Schizosaccharomyces pombe ykt6 (Synaptobrevin homolog ykt6) [O60073]

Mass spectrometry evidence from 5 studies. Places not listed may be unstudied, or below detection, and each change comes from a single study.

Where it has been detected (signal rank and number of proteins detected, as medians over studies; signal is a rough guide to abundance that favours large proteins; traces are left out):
* cultured cells	rank 780 of 2400 (3 studies, 640 to 1100)

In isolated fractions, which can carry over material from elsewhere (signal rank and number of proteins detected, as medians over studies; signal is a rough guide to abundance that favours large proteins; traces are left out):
* cultured cells, culture medium	rank 470 of 2800 (1 study)

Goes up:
* Schizosaccharomyces pombe whole-cell lysates | phosphate-free medium for 12 h vs before starvation | 1.3-fold
* culture medium of Schizosaccharomyces pombe cells grown in defined synthetic medium for 12 h | phosphate starvation for 12 h vs phosphate-replete medium | 5.9-fold (n=3)